== TIP3-1 (Probable aquaporin TIP3-1), Oryza sativa ==

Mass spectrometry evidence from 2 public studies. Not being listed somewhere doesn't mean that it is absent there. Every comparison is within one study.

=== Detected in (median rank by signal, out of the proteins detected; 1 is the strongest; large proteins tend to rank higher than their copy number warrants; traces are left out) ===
- seed — no. 93 of 6000 (1 study)

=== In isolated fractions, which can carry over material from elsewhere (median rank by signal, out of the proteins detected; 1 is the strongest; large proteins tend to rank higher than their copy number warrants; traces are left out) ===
- mature grain, starch granules — no. 47 of 1200 (1 study)

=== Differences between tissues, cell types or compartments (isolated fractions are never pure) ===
- seed vs leaf — Oryza sativa — 450x higher (n=3)